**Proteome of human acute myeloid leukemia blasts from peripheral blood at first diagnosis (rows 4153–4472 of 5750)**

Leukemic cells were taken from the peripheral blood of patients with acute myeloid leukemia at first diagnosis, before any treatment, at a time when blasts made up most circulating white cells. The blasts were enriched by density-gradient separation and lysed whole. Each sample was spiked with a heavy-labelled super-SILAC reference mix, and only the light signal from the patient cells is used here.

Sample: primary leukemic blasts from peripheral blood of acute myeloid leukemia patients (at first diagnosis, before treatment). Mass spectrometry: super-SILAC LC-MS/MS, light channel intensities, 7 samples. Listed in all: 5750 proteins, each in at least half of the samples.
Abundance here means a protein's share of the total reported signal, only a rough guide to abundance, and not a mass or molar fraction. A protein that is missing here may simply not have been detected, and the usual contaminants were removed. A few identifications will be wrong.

| rank | symbol | share (ppm) |
| --- | --- | --- |
| 4153 | HAX1 | 5.5 |
| 4154 | SGK3 | 5.5 |
| 4155 | SSH3 | 5.5 |
| 4156 | PBX2 | 5.5 |
| 4157 | CDC16 | 5.5 |
| 4158 | CLEC16A | 5.5 |
| 4159 | HYCC1 | 5.5 |
| 4160 | SMYD5 | 5.5 |
| 4161 | MMTAG2 | 5.5 |
| 4162 | IFT25 | 5.5 |
| 4163 | MRPL52 | 5.5 |
| 4164 | TUBGCP4 | 5.5 |
| 4165 | POLR3E | 5.5 |
| 4166 | SLC27A1 | 5.4 |
| 4167 | THG1L | 5.4 |
| 4168 | LSM14B | 5.4 |
| 4169 | Q6ZSR9 | 5.4 |
| 4170 | MCEE | 5.4 |
| 4171 | IKBIP | 5.4 |
| 4172 | ANAPC5 | 5.4 |
| 4173 | MAPK9 | 5.4 |
| 4174 | WASHC2C | 5.4 |
| 4175 | ZMAT2 | 5.4 |
| 4176 | NDUFS6 | 5.4 |
| 4177 | DCAF8 | 5.4 |
| 4178 | FASTKD2 | 5.4 |
| 4179 | CMPK2 | 5.4 |
| 4180 | IFITM1/IFITM2/IFITM3 | 5.4 |
| 4181 | SPAST | 5.4 |
| 4182 | ZC3H6 | 5.4 |
| 4183 | SLC30A5 | 5.4 |
| 4184 | PRMT3 | 5.4 |
| 4185 | CDCA2 | 5.3 |
| 4186 | HSF1 | 5.3 |
| 4187 | PYCR3 | 5.3 |
| 4188 | TGM2 | 5.3 |
| 4189 | ATF1 | 5.3 |
| 4190 | DPY19L1 | 5.3 |
| 4191 | NOM1 | 5.3 |
| 4192 | MEF2D | 5.3 |
| 4193 | MROH1 | 5.3 |
| 4194 | AARSD1 | 5.3 |
| 4195 | WDR4 | 5.3 |
| 4196 | COG7 | 5.3 |
| 4197 | GOLPH3L | 5.3 |
| 4198 | MT1X/MT1G/MT2A/… | 5.3 |
| 4199 | PHF14 | 5.3 |
| 4200 | GSK3A | 5.3 |
| 4201 | ANAPC4 | 5.2 |
| 4202 | PBX3 | 5.2 |
| 4203 | MED28 | 5.2 |
| 4204 | SELENOI | 5.2 |
| 4205 | LYRM4 | 5.2 |
| 4206 | Mgu | 5.2 |
| 4207 | SDF2 | 5.2 |
| 4208 | GPSM3 | 5.2 |
| 4209 | COG8 | 5.2 |
| 4210 | CASP7 | 5.2 |
| 4211 | CYP2S1 | 5.2 |
| 4212 | AAGAB | 5.2 |
| 4213 | TXNDC9 | 5.2 |
| 4214 | MIDEAS | 5.2 |
| 4215 | EXTL2 | 5.2 |
| 4216 | NTMT1 | 5.2 |
| 4217 | TTC9C | 5.2 |
| 4218 | NUDT16 | 5.2 |
| 4219 | BCAP29 | 5.2 |
| 4220 | NECTIN2 | 5.1 |
| 4221 | KCMF1 | 5.1 |
| 4222 | ITPRIP | 5.1 |
| 4223 | TELO2 | 5.1 |
| 4224 | HRG | 5.1 |
| 4225 | EIF4E2 | 5.1 |
| 4226 | STX18 | 5.1 |
| 4227 | HOXA10 | 5.1 |
| 4228 | CD46 | 5.1 |
| 4229 | MCEMP1 | 5.1 |
| 4230 | STK17B | 5.1 |
| 4231 | SLAIN2 | 5.1 |
| 4232 | VTI1A | 5 |
| 4233 | HTATIP2 | 5 |
| 4234 | RGS10 | 5 |
| 4235 | DLGAP4 | 5 |
| 4236 | SERINC1 | 5 |
| 4237 | NPC1 | 5 |
| 4238 | ODF2 | 5 |
| 4239 | SMC6 | 5 |
| 4240 | ECSIT | 5 |
| 4241 | PANK4 | 5 |
| 4242 | DGUOK | 5 |
| 4243 | TDP1 | 5 |
| 4244 | RASA3 | 5 |
| 4245 | TRIM65 | 5 |
| 4246 | PALS2 | 5 |
| 4247 | NDE1 | 5 |
| 4248 | UBE4B | 5 |
| 4249 | CMTM7 | 5 |
| 4250 | ARFGAP3 | 5 |
| 4251 | TAF2 | 5 |
| 4252 | SLC7A5 | 5 |
| 4253 | MARK2 | 4.9 |
| 4254 | GTF2A1 | 4.9 |
| 4255 | MED19 | 4.9 |
| 4256 | TRIM58 | 4.9 |
| 4257 | DCP1B | 4.9 |
| 4258 | CNOT6L | 4.9 |
| 4259 | RBBP9 | 4.9 |
| 4260 | ASRGL1 | 4.9 |
| 4261 | TAB1 | 4.9 |
| 4262 | STEEP1 | 4.9 |
| 4263 | CASP10 | 4.9 |
| 4264 | ARPC1A | 4.9 |
| 4265 | PMF1 | 4.9 |
| 4266 | RMND1 | 4.9 |
| 4267 | DIPK2A | 4.9 |
| 4268 | CCDC97 | 4.9 |
| 4269 | CHP1 | 4.9 |
| 4270 | SPATS2 | 4.9 |
| 4271 | OGFOD1 | 4.9 |
| 4272 | CHD3 | 4.9 |
| 4273 | HUS1 | 4.9 |
| 4274 | DIAPH2 | 4.9 |
| 4275 | SUMO3 | 4.9 |
| 4276 | ODR4 | 4.9 |
| 4277 | HELZ | 4.8 |
| 4278 | ZCCHC10 | 4.8 |
| 4279 | RTN4IP1 | 4.8 |
| 4280 | HABP2 | 4.8 |
| 4281 | MAPKAPK2 | 4.8 |
| 4282 | GALT | 4.8 |
| 4283 | SPNS3 | 4.8 |
| 4284 | DCTN6 | 4.8 |
| 4285 | CYRIA | 4.8 |
| 4286 | SDE2 | 4.7 |
| 4287 | REEP4 | 4.7 |
| 4288 | LGALS8 | 4.7 |
| 4289 | JUND | 4.7 |
| 4290 | ALG10/ALG10B | 4.7 |
| 4291 | YTHDC2 | 4.7 |
| 4292 | GZMH | 4.7 |
| 4293 | UTP23 | 4.7 |
| 4294 | WRAP53 | 4.7 |
| 4295 | MTMR9 | 4.7 |
| 4296 | LIMD1 | 4.7 |
| 4297 | IRAK3 | 4.7 |
| 4298 | NUP42 | 4.7 |
| 4299 | TIMMDC1 | 4.7 |
| 4300 | AAMP | 4.7 |
| 4301 | MLH1 | 4.6 |
| 4302 | ARID4A | 4.6 |
| 4303 | MAP1A | 4.6 |
| 4304 | ZNF143 | 4.6 |
| 4305 | ACTR5 | 4.6 |
| 4306 | OTULINL | 4.6 |
| 4307 | FNBP4 | 4.6 |
| 4308 | IGHM | 4.6 |
| 4309 | PAK1 | 4.6 |
| 4310 | BCL2L1 | 4.6 |
| 4311 | GDAP1 | 4.6 |
| 4312 | MST1/MST1L | 4.6 |
| 4313 | FUT8 | 4.6 |
| 4314 | PLG | 4.6 |
| 4315 | DDX49 | 4.6 |
| 4316 | NUDCD3 | 4.6 |
| 4317 | SMC1B | 4.6 |
| 4318 | CBLL1 | 4.6 |
| 4319 | RCE1 | 4.6 |
| 4320 | QTRT2 | 4.6 |
| 4321 | H2AX/H2AC1 | 4.6 |
| 4322 | FCGR1A/FCGR1BP | 4.6 |
| 4323 | DCAF11 | 4.6 |
| 4324 | ACBD5 | 4.6 |
| 4325 | APTX | 4.6 |
| 4326 | GTF2A2 | 4.5 |
| 4327 | CPNE8 | 4.5 |
| 4328 | GSTM1 | 4.5 |
| 4329 | MAP2K4 | 4.5 |
| 4330 | CRYL1 | 4.5 |
| 4331 | VIPAS39 | 4.5 |
| 4332 | GZMA | 4.5 |
| 4333 | USE1 | 4.5 |
| 4334 | GOPC | 4.5 |
| 4335 | DDX19B | 4.5 |
| 4336 | FAM76B | 4.5 |
| 4337 | B4GAT1 | 4.5 |
| 4338 | CC2D1B | 4.5 |
| 4339 | PARL | 4.5 |
| 4340 | MED25 | 4.5 |
| 4341 | NSMCE4A | 4.4 |
| 4342 | CRELD2 | 4.4 |
| 4343 | ZNF280C | 4.4 |
| 4344 | NKTR | 4.4 |
| 4345 | RGN | 4.4 |
| 4346 | PIP4K2B | 4.4 |
| 4347 | COMMD7 | 4.4 |
| 4348 | ISG15 | 4.4 |
| 4349 | WDR89 | 4.4 |
| 4350 | MBD4 | 4.4 |
| 4351 | EIF2D | 4.4 |
| 4352 | ALG12 | 4.4 |
| 4353 | ORMDL3 | 4.4 |
| 4354 | TMF1 | 4.4 |
| 4355 | RGS14 | 4.4 |
| 4356 | POLG | 4.4 |
| 4357 | SLC35E1 | 4.4 |
| 4358 | SURF1 | 4.4 |
| 4359 | IGF2BP1 | 4.4 |
| 4360 | PPP2R1B | 4.4 |
| 4361 | TMEM222 | 4.4 |
| 4362 | PDE6D | 4.4 |
| 4363 | SIGIRR | 4.3 |
| 4364 | STUB1 | 4.3 |
| 4365 | KYNU | 4.3 |
| 4366 | TRAPPC12 | 4.3 |
| 4367 | RFTN1 | 4.3 |
| 4368 | WBP2 | 4.3 |
| 4369 | PEX16 | 4.3 |
| 4370 | LRRK2 | 4.3 |
| 4371 | ERG28 | 4.3 |
| 4372 | TTI1 | 4.3 |
| 4373 | ING1 | 4.3 |
| 4374 | ALG11 | 4.3 |
| 4375 | SLMAP | 4.3 |
| 4376 | KIF2C | 4.3 |
| 4377 | USF1 | 4.3 |
| 4378 | LMF2 | 4.2 |
| 4379 | PSME4 | 4.2 |
| 4380 | TRAPPC1 | 4.2 |
| 4381 | MON2 | 4.2 |
| 4382 | TESC | 4.2 |
| 4383 | ING5 | 4.2 |
| 4384 | NFIC | 4.2 |
| 4385 | LYST | 4.2 |
| 4386 | SLC29A1 | 4.2 |
| 4387 | SNX9 | 4.2 |
| 4388 | ARFRP1 | 4.2 |
| 4389 | COG6 | 4.2 |
| 4390 | UAP1L1 | 4.2 |
| 4391 | CACTIN | 4.2 |
| 4392 | CNPY4 | 4.2 |
| 4393 | GOLM2 | 4.2 |
| 4394 | TIGAR | 4.2 |
| 4395 | EIF2AK4 | 4.2 |
| 4396 | GLMN | 4.2 |
| 4397 | LY6G6F | 4.2 |
| 4398 | MAP1LC3B/MAP1LC3B2/MAP1LC3A | 4.2 |
| 4399 | GGT1/GGT3P/GGT2P | 4.2 |
| 4400 | ADAM17 | 4.2 |
| 4401 | HLTF | 4.2 |
| 4402 | MYO6 | 4.2 |
| 4403 | SUN1 | 4.1 |
| 4404 | TECPR2 | 4.1 |
| 4405 | TMEM245 | 4.1 |
| 4406 | NUMB | 4.1 |
| 4407 | USP8 | 4.1 |
| 4408 | TMEM50B | 4.1 |
| 4409 | POLG2 | 4.1 |
| 4410 | ATP6AP2 | 4.1 |
| 4411 | ELOVL5 | 4.1 |
| 4412 | ENPP1 | 4.1 |
| 4413 | MTM1 | 4.1 |
| 4414 | PGPEP1 | 4.1 |
| 4415 | POLA1 | 4.1 |
| 4416 | ARL6IP6 | 4.1 |
| 4417 | VEZF1 | 4.1 |
| 4418 | PTPRA | 4.1 |
| 4419 | MARCKSL1 | 4.1 |
| 4420 | DHPS | 4.1 |
| 4421 | FNTB | 4.1 |
| 4422 | TFDP1 | 4.1 |
| 4423 | RNF2 | 4.1 |
| 4424 | CTNNA1 | 4.1 |
| 4425 | TRIM38 | 4.1 |
| 4426 | CD300A | 4 |
| 4427 | STEAP3 | 4 |
| 4428 | GZMK | 4 |
| 4429 | ALG9 | 4 |
| 4430 | OVCA2 | 4 |
| 4431 | WDR55 | 4 |
| 4432 | DYRK1A | 4 |
| 4433 | GOLGA5 | 4 |
| 4434 | GBP5 | 4 |
| 4435 | EARS2 | 4 |
| 4436 | FLYWCH2 | 4 |
| 4437 | WARS2 | 4 |
| 4438 | LETMD1 | 4 |
| 4439 | NIPSNAP3B | 4 |
| 4440 | PACC1 | 4 |
| 4441 | OXR1 | 4 |
| 4442 | GFER | 4 |
| 4443 | SAMD9L | 4 |
| 4444 | NOTCH2 | 3.9 |
| 4445 | ANO10 | 3.9 |
| 4446 | PSTPIP1 | 3.9 |
| 4447 | GNL3L | 3.9 |
| 4448 | BLOC1S3 | 3.9 |
| 4449 | ARFGAP1 | 3.9 |
| 4450 | IGHA1 | 3.9 |
| 4451 | PIAS1 | 3.9 |
| 4452 | ERI3 | 3.9 |
| 4453 | MLST8 | 3.9 |
| 4454 | NAF1 | 3.9 |
| 4455 | COG5 | 3.9 |
| 4456 | HPSE | 3.9 |
| 4457 | TGFBRAP1 | 3.9 |
| 4458 | SUZ12 | 3.9 |
| 4459 | MPIG6B | 3.9 |
| 4460 | GNPTAB | 3.9 |
| 4461 | CEP43 | 3.9 |
| 4462 | GOLGA7 | 3.9 |
| 4463 | BET1 | 3.9 |
| 4464 | DDA1 | 3.9 |
| 4465 | SUPT7L | 3.9 |
| 4466 | MRPS24 | 3.9 |
| 4467 | DICER1 | 3.9 |
| 4468 | THEM6 | 3.9 |
| 4469 | MYD88 | 3.9 |
| 4470 | RASA1 | 3.9 |
| 4471 | MIS12 | 3.9 |
| 4472 | ARID3A | 3.9 |